Transmembrane protein (TGGT1_253370), Toxoplasma gondii

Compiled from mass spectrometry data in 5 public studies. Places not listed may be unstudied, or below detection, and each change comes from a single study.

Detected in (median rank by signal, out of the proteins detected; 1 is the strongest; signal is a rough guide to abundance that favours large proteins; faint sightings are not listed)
- tachyzoites: no. 960 of 4400 (3 studies, 430 to 1200)
- cultured cells: no. 960 of 2600 (1 study)

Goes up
- iron depletion (deferoxamine) vs control — Toxoplasma gondii GT1 tachyzoites purified from infected human foreskin fibroblast cultures — 1.5x (n=3)
- 1% oxygen vs 21% oxygen, in parasites with wild-type TgPRO — Toxoplasma gondii tachyzoites (RH dKU80 background) complemented with TgPRO, grown in human fibroblasts and isolated — 1.5x (n=3)
- 1% oxygen vs 21% oxygen, in parasites with RNA-binding-deficient TgPRO mutant — Toxoplasma gondii tachyzoites (RH dKU80 background) complemented with TgPRO, grown in human fibroblasts and isolated — 1.4x (n=3)